## NVIE_006580 Putative metal-dependent RNase with beta-lactamase domain, Nitrososphaera viennensis

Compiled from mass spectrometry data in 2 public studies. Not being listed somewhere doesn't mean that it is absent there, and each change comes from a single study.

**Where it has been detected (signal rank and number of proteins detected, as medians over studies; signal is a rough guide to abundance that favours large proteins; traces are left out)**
  cultured cells: #480 of 1200 (1 study)

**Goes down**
  Nitrososphaera viennensis strain EN76 cultures | 0 mM vs 0.25 mM inorganic carbon, with pyruvate | 1.5x (n=5)
  Nitrososphaera viennensis strain EN76 cultures | 0.1 mM vs 0.25 mM inorganic carbon, with pyruvate | 1.5x (n=5)